== Rattus norvegicus NADH-ubiquinone oxidoreductase chain 2 (ND2) ==

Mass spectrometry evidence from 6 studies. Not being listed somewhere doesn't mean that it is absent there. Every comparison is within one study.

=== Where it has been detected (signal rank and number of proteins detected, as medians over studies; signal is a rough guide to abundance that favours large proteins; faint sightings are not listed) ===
- cultured neuronal cells | rank 2300 of 6300 (1 study)
- hippocampus | rank 2800 of 6800 (2 studies, 2400 to 3200)
- cerebral cortex | rank 2300 of 3900 (1 study)
- neurointermediate lobe of pituitary | rank 4800 of 7800 (1 study)
- frontal cortex | rank 4500 of 6700 (1 study)